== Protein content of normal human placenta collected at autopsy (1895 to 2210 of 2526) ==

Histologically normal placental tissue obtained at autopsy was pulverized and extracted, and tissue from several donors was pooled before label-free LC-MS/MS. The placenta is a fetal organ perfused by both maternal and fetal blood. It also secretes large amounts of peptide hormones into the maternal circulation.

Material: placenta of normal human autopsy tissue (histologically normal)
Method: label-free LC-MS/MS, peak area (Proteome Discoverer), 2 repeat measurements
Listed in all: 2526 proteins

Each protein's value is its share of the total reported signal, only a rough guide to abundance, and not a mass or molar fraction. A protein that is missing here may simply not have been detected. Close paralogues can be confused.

1895. CRABP2: 10 ppm, seen in 1 of 2
1896. KYNU: 10 ppm, seen in 1 of 2
1897. KRT9: 10 ppm, seen in 1 of 2
1898. MCM3: 10 ppm
1899. ALG11: 10 ppm
1900. UBE2K: 10 ppm, seen in 1 of 2
1901. FCGRT: 10 ppm
1902. GALM: 10 ppm
1903. MAT2B: 9.9 ppm
1904. USP15: 9.9 ppm
1905. CDK6: 9.9 ppm, seen in 1 of 2
1906. SLC2A2: 9.9 ppm, seen in 1 of 2
1907. SCARB2: 9.9 ppm, seen in 1 of 2
1908. RHOB: 9.9 ppm
1909. ROCK2: 9.8 ppm
1910. GCLC: 9.8 ppm, seen in 1 of 2
1911. EIF4B: 9.8 ppm, seen in 1 of 2
1912. PGRMC1: 9.8 ppm, seen in 1 of 2
1913. TTC38: 9.8 ppm
1914. GCN1: 9.7 ppm
1915. SMARCA5: 9.6 ppm
1916. VIRMA: 9.6 ppm
1917. TTC1: 9.6 ppm
1918. APOC1: 9.6 ppm, seen in 1 of 2
1919. IPO5: 9.6 ppm, seen in 1 of 2
1920. HARS1: 9.6 ppm
1921. PDXDC1: 9.6 ppm, seen in 1 of 2
1922. CD163: 9.5 ppm
1923. PSMB9: 9.5 ppm, seen in 1 of 2
1924. OSBPL9: 9.4 ppm, seen in 1 of 2
1925. DLK1: 9.4 ppm
1926. NSUN2: 9.4 ppm
1927. SMARCA1: 9.4 ppm
1928. HUWE1: 9.4 ppm
1929. GLS: 9.4 ppm, seen in 1 of 2
1930. TWF2: 9.3 ppm
1931. NOVA1: 9.3 ppm, seen in 1 of 2
1932. DFFA: 9.3 ppm, seen in 1 of 2
1933. BRK1: 9.3 ppm, seen in 1 of 2
1934. PLCD1: 9.2 ppm
1935. AGO2: 9.2 ppm, seen in 1 of 2
1936. IMPA1: 9.2 ppm
1937. TRNT1: 9.2 ppm, seen in 1 of 2
1938. CYFIP1: 9.2 ppm
1939. RMDN3: 9.1 ppm, seen in 1 of 2
1940. GOSR2: 9.1 ppm, seen in 1 of 2
1941. GMPR: 9.1 ppm
1942. TUSC3: 9.1 ppm, seen in 1 of 2
1943. AP3S1: 9.1 ppm, seen in 1 of 2
1944. ASPSCR1: 9 ppm, seen in 1 of 2
1945. DPY30: 9 ppm
1946. IPO7: 8.9 ppm
1947. SUN1: 8.9 ppm, seen in 1 of 2
1948. PMM1: 8.9 ppm
1949. PMM2: 8.9 ppm
1950. SYNPO: 8.9 ppm
1951. TGOLN2: 8.9 ppm
1952. PYCARD: 8.9 ppm, seen in 1 of 2
1953. ACAD9: 8.9 ppm
1954. IST1: 8.8 ppm
1955. PRMT5: 8.8 ppm
1956. SEC24C: 8.8 ppm
1957. LAMTOR2: 8.8 ppm, seen in 1 of 2
1958. CST3: 8.8 ppm, seen in 1 of 2
1959. PNPO: 8.8 ppm, seen in 1 of 2
1960. RENBP: 8.8 ppm
1961. PBDC1: 8.7 ppm
1962. LRRK2: 8.7 ppm, seen in 1 of 2
1963. AEBP1: 8.7 ppm
1964. BCL2: 8.7 ppm
1965. BAG6: 8.6 ppm, seen in 1 of 2
1966. IGF2R: 8.6 ppm
1967. FBLL1: 8.6 ppm, seen in 1 of 2
1968. FBL: 8.6 ppm, seen in 1 of 2
1969. NDUFB11: 8.6 ppm
1970. PURB: 8.6 ppm, seen in 1 of 2
1971. BROX: 8.5 ppm, seen in 1 of 2
1972. COPS8: 8.5 ppm, seen in 1 of 2
1973. EXOC7: 8.5 ppm
1974. TOM1: 8.5 ppm, seen in 1 of 2
1975. RPS15: 8.5 ppm, seen in 1 of 2
1976. DCAF1: 8.5 ppm
1977. COLEC12: 8.4 ppm, seen in 1 of 2
1978. EIF2AK2: 8.4 ppm
1979. TRIM25: 8.3 ppm, seen in 1 of 2
1980. SIL1: 8.3 ppm
1981. RPA2: 8.3 ppm, seen in 1 of 2
1982. EPB42: 8.3 ppm
1983. IGHV4-4: 8.3 ppm
1984. IGHV4-59: 8.3 ppm
1985. HMGA1: 8.3 ppm
1986. MINPP1: 8.3 ppm, seen in 1 of 2
1987. MAGEA10: 8.3 ppm, seen in 1 of 2
1988. COPS7A: 8.2 ppm, seen in 1 of 2
1989. ACBD3: 8.2 ppm
1990. LAMA4: 8.2 ppm
1991. UBA7: 8.2 ppm
1992. NOVA2: 8.1 ppm, seen in 1 of 2
1993. EXOC1: 8.1 ppm, seen in 1 of 2
1994. NOP58: 8.1 ppm
1995. CPOX: 8.1 ppm, seen in 1 of 2
1996. SERPINE1: 8.1 ppm
1997. F8: 8.1 ppm, seen in 1 of 2
1998. GCC2: 8.1 ppm, seen in 1 of 2
1999. TNIP2: 8.1 ppm, seen in 1 of 2
2000. UGGT2: 8.1 ppm, seen in 1 of 2
2001. AP1S2: 8.1 ppm, seen in 1 of 2
2002. SMAP1: 8 ppm, seen in 1 of 2
2003. MTHFD1L: 7.9 ppm, seen in 1 of 2
2004. CTBP1: 7.9 ppm, seen in 1 of 2
2005. ATL3: 7.9 ppm, seen in 1 of 2
2006. RBM8A: 7.9 ppm
2007. HLA-E: 7.9 ppm, seen in 1 of 2
2008. PTPRC: 7.9 ppm, seen in 1 of 2
2009. SNX27: 7.9 ppm
2010. OXSR1: 7.9 ppm, seen in 1 of 2
2011. HSPA13: 7.9 ppm, seen in 1 of 2
2012. SKIC2: 7.9 ppm
2013. BCKDHB: 7.9 ppm, seen in 1 of 2
2014. LVRN: 7.8 ppm
2015. EIF4E: 7.8 ppm, seen in 1 of 2
2016. GCSH: 7.8 ppm, seen in 1 of 2
2017. RAB23: 7.7 ppm, seen in 1 of 2
2018. CPD: 7.7 ppm, seen in 1 of 2
2019. ATG3: 7.7 ppm, seen in 1 of 2
2020. HS1BP3: 7.7 ppm, seen in 1 of 2
2021. BPNT1: 7.6 ppm
2022. NCK2: 7.6 ppm
2023. RAP1GDS1: 7.6 ppm, seen in 1 of 2
2024. SPTBN2: 7.6 ppm
2025. ENY2: 7.6 ppm, seen in 1 of 2
2026. CKAP5: 7.6 ppm
2027. ELOB: 7.6 ppm, seen in 1 of 2
2028. MFGE8: 7.6 ppm
2029. CASP1: 7.6 ppm, seen in 1 of 2
2030. FLII: 7.6 ppm, seen in 1 of 2
2031. WDR18: 7.6 ppm
2032. PDS5B: 7.6 ppm
2033. DARS2: 7.5 ppm
2034. OGA: 7.5 ppm
2035. SKIC8: 7.5 ppm, seen in 1 of 2
2036. YBX3: 7.5 ppm
2037. EIF3J: 7.5 ppm
2038. ENG: 7.5 ppm
2039. KGD4: 7.4 ppm, seen in 1 of 2
2040. SEC31A: 7.4 ppm
2041. LARS1: 7.4 ppm, seen in 1 of 2
2042. TPP2: 7.4 ppm
2043. LZIC: 7.4 ppm, seen in 1 of 2
2044. C1QB: 7.4 ppm, seen in 1 of 2
2045. C11orf68: 7.4 ppm, seen in 1 of 2
2046. PTPN6: 7.4 ppm, seen in 1 of 2
2047. ECHDC1: 7.4 ppm, seen in 1 of 2
2048. FAM98B: 7.3 ppm, seen in 1 of 2
2049. PCBD1: 7.3 ppm, seen in 1 of 2
2050. LMAN1: 7.3 ppm, seen in 1 of 2
2051. VSIG4: 7.3 ppm, seen in 1 of 2
2052. STXBP6: 7.3 ppm, seen in 1 of 2
2053. ARL6IP1: 7.3 ppm, seen in 1 of 2
2054. GNL1: 7.3 ppm
2055. CFAP20: 7.3 ppm, seen in 1 of 2
2056. ISCA2: 7.2 ppm, seen in 1 of 2
2057. FETUB: 7.2 ppm
2058. FAM3C: 7.2 ppm, seen in 1 of 2
2059. ACE: 7.2 ppm
2060. COQ9: 7.2 ppm, seen in 1 of 2
2061. NES: 7.2 ppm
2062. STK3: 7.2 ppm, seen in 1 of 2
2063. TEX10: 7.2 ppm
2064. NOS3: 7.2 ppm, seen in 1 of 2
2065. SUSD2: 7.2 ppm, seen in 1 of 2
2066. ACOT13: 7.2 ppm, seen in 1 of 2
2067. NCLN: 7.1 ppm
2068. DCTN3: 7.1 ppm, seen in 1 of 2
2069. CASP3: 7.1 ppm
2070. ACTL6A: 7.1 ppm
2071. NUP88: 7 ppm, seen in 1 of 2
2072. IBA57: 7 ppm, seen in 1 of 2
2073. PLXND1: 7 ppm
2074. SELENOH: 7 ppm, seen in 1 of 2
2075. RIMOC1: 7 ppm, seen in 1 of 2
2076. NUMA1: 7 ppm
2077. IL33: 7 ppm, seen in 1 of 2
2078. FUCA2: 7 ppm
2079. PSMG1: 7 ppm, seen in 1 of 2
2080. CORO1B: 7 ppm, seen in 1 of 2
2081. SEPTIN10: 6.9 ppm, seen in 1 of 2
2082. UBA6: 6.9 ppm
2083. USP47: 6.9 ppm, seen in 1 of 2
2084. RASIP1: 6.9 ppm
2085. FEN1: 6.8 ppm, seen in 1 of 2
2086. ACTR10: 6.8 ppm, seen in 1 of 2
2087. UBE4A: 6.8 ppm, seen in 1 of 2
2088. NT5C2: 6.8 ppm, seen in 1 of 2
2089. RANBP3: 6.8 ppm, seen in 1 of 2
2090. CPSF6: 6.7 ppm
2091. SCAMP3: 6.7 ppm, seen in 1 of 2
2092. CHAT: 6.7 ppm, seen in 1 of 2
2093. ATP6V1F: 6.7 ppm, seen in 1 of 2
2094. PTPRA: 6.6 ppm, seen in 1 of 2
2095. PXDN: 6.6 ppm
2096. GLIPR2: 6.6 ppm, seen in 1 of 2
2097. UFSP2: 6.6 ppm, seen in 1 of 2
2098. SDCBP: 6.5 ppm, seen in 1 of 2
2099. STT3A: 6.5 ppm, seen in 1 of 2
2100. ATP5F1E: 6.5 ppm, seen in 1 of 2
2101. ABCF1: 6.5 ppm
2102. RCC2: 6.4 ppm
2103. GPC4: 6.4 ppm, seen in 1 of 2
2104. DHRS4: 6.4 ppm, seen in 1 of 2
2105. RPL10: 6.3 ppm, seen in 1 of 2
2106. NAPRT: 6.3 ppm, seen in 1 of 2
2107. UBE2I: 6.2 ppm, seen in 1 of 2
2108. RANBP2: 6.2 ppm, seen in 1 of 2
2109. HOOK3: 6.2 ppm
2110. PRPSAP2: 6.2 ppm
2111. BCL2L13: 6.2 ppm, seen in 1 of 2
2112. VPS36: 6.2 ppm, seen in 1 of 2
2113. SUPT6H: 6.1 ppm
2114. ABRACL: 6.1 ppm, seen in 1 of 2
2115. UBE2O: 6.1 ppm
2116. ILKAP: 6.1 ppm
2117. STIM1: 6.1 ppm
2118. COPS5: 6.1 ppm
2119. CDC5L: 6.1 ppm, seen in 1 of 2
2120. GMPPB: 6.1 ppm
2121. NUP214: 6 ppm, seen in 1 of 2
2122. ALCAM: 6 ppm, seen in 1 of 2
2123. TTC7B: 6 ppm
2124. TNFAIP2: 6 ppm
2125. CPT1A: 6 ppm
2126. PDLIM4: 5.9 ppm, seen in 1 of 2
2127. CTTN: 5.9 ppm, seen in 1 of 2
2128. VPS45: 5.9 ppm, seen in 1 of 2
2129. AK5: 5.9 ppm, seen in 1 of 2
2130. ELAVL2: 5.9 ppm
2131. ELAVL4: 5.9 ppm
2132. PHACTR2: 5.9 ppm, seen in 1 of 2
2133. GOLGB1: 5.9 ppm, seen in 1 of 2
2134. FMNL3: 5.8 ppm, seen in 1 of 2
2135. FMNL2: 5.8 ppm, seen in 1 of 2
2136. PPM1B: 5.8 ppm, seen in 1 of 2
2137. ARFIP1: 5.8 ppm, seen in 1 of 2
2138. ASMTL: 5.8 ppm, seen in 1 of 2
2139. PPM1G: 5.8 ppm, seen in 1 of 2
2140. TIMM13: 5.8 ppm, seen in 1 of 2
2141. LGALSL: 5.8 ppm, seen in 1 of 2
2142. MCM2: 5.8 ppm
2143. TOR1AIP2: 5.8 ppm
2144. TMOD1: 5.8 ppm, seen in 1 of 2
2145. CRLF3: 5.7 ppm, seen in 1 of 2
2146. SCCPDH: 5.7 ppm, seen in 1 of 2
2147. CD99: 5.7 ppm
2148. VPS25: 5.7 ppm, seen in 1 of 2
2149. EWSR1: 5.7 ppm, seen in 1 of 2
2150. LANCL2: 5.7 ppm, seen in 1 of 2
2151. PSMG3: 5.7 ppm
2152. PTTG1IP: 5.7 ppm, seen in 1 of 2
2153. GLDC: 5.7 ppm, seen in 1 of 2
2154. PPFIBP1: 5.6 ppm, seen in 1 of 2
2155. NUP54: 5.6 ppm, seen in 1 of 2
2156. SMARCB1: 5.6 ppm, seen in 1 of 2
2157. IARS1: 5.6 ppm
2158. LAMA5: 5.6 ppm
2159. ERLIN2: 5.6 ppm, seen in 1 of 2
2160. ERLIN1: 5.6 ppm, seen in 1 of 2
2161. PSIP1: 5.5 ppm, seen in 1 of 2
2162. IFI16: 5.5 ppm, seen in 1 of 2
2163. MACROD1: 5.5 ppm, seen in 1 of 2
2164. CLPB: 5.5 ppm
2165. LRRTM2: 5.5 ppm, seen in 1 of 2
2166. MECP2: 5.5 ppm, seen in 1 of 2
2167. PPP6C: 5.5 ppm, seen in 1 of 2
2168. MRC2: 5.5 ppm, seen in 1 of 2
2169. TBCEL: 5.5 ppm
2170. GAPVD1: 5.5 ppm
2171. GNE: 5.4 ppm, seen in 1 of 2
2172. KPNA6: 5.4 ppm
2173. VPS26B: 5.4 ppm, seen in 1 of 2
2174. TES: 5.4 ppm, seen in 1 of 2
2175. DDX42: 5.4 ppm, seen in 1 of 2
2176. HARS2: 5.3 ppm
2177. TMX3: 5.3 ppm, seen in 1 of 2
2178. THYN1: 5.3 ppm, seen in 1 of 2
2179. TM9SF3: 5.3 ppm, seen in 1 of 2
2180. EXOC2: 5.3 ppm, seen in 1 of 2
2181. CLASP2: 5.2 ppm
2182. CLASP1: 5.2 ppm
2183. DNPH1: 5.2 ppm, seen in 1 of 2
2184. AKT1: 5.2 ppm
2185. NPEPL1: 5.2 ppm, seen in 1 of 2
2186. TOR2A: 5.2 ppm, seen in 1 of 2
2187. HNMT: 5.1 ppm, seen in 1 of 2
2188. HSD17B8: 5.1 ppm, seen in 1 of 2
2189. TIMM8B: 5.1 ppm
2190. LMOD1: 5.1 ppm, seen in 1 of 2
2191. EIF4G2: 5.1 ppm, seen in 1 of 2
2192. DAPK1: 5.1 ppm, seen in 1 of 2
2193. PLRG1: 5.1 ppm, seen in 1 of 2
2194. HEXIM1: 5.1 ppm, seen in 1 of 2
2195. RAD21: 5 ppm, seen in 1 of 2
2196. OSBPL8: 5 ppm
2197. CDC42BPB: 5 ppm, seen in 1 of 2
2198. METAP2: 5 ppm
2199. SKIC3: 4.9 ppm, seen in 1 of 2
2200. FNTA: 4.9 ppm
2201. NDUFAF4: 4.9 ppm, seen in 1 of 2
2202. ARHGEF7: 4.9 ppm
2203. NUP160: 4.9 ppm, seen in 1 of 2
2204. IKBIP: 4.8 ppm, seen in 1 of 2
2205. FRMPD1: 4.8 ppm, seen in 1 of 2
2206. RPL35A: 4.8 ppm, seen in 1 of 2
2207. DYNLT3: 4.8 ppm, seen in 1 of 2
2208. CHORDC1: 4.8 ppm
2209. TECR: 4.8 ppm, seen in 1 of 2
2210. NAPG: 4.8 ppm, seen in 1 of 2